## Homo sapiens NR1H3 Oxysterols receptor LXR-alpha

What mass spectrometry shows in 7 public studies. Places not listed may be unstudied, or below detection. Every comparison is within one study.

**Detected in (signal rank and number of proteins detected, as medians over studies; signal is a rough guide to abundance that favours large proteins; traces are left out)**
cancer cell lines — #4400 of 6600 (1 study)

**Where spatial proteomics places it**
nucleus — NCI-H727 cells

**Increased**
rosiglitazone vs DMSO (4 days) — in vitro differentiated human SGBS adipocytes — 2.2-fold (n=4)
10 µM TBBPS vs DMSO (4 days) — in vitro differentiated human SGBS adipocytes — 2-fold (n=4)
10 µM TCBPS vs DMSO (4 days) — in vitro differentiated human SGBS adipocytes — 1.7-fold (n=4)
rosiglitazone vs DMSO (8 days) — in vitro differentiated human SGBS adipocytes — 2-fold (n=3); this study has 2 more such comparisons

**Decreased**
narciclasine (24 h) vs DMSO — human HMC3 microglial cells — 2.3-fold (n=3)
10 µM TBBPA vs DMSO (8 days) — in vitro differentiated human SGBS adipocytes — 2.6-fold (n=4)
10 µM TCBPA vs DMSO (8 days) — in vitro differentiated human SGBS adipocytes — 1.6-fold (n=4)

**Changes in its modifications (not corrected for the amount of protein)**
S198 phosphorylation (Q13133): 10% serum (10 min) vs untreated — human HaCaT cells — 44-fold lower (n=4)
S198 phosphorylation (Q13133): 2 µM rosiglitazone vs solvent control — differentiated human SGBS adipocytes at day 12 — quantified only in rosiglitazone (n=4)
S312 phosphorylation (Q13133): kinase-dead DYRK1A(K188R)-SFB vs wild-type DYRK1A-SFB overexpression — human RPE-1 retinal pigment epithelial cells — 1.3-fold lower (n=4)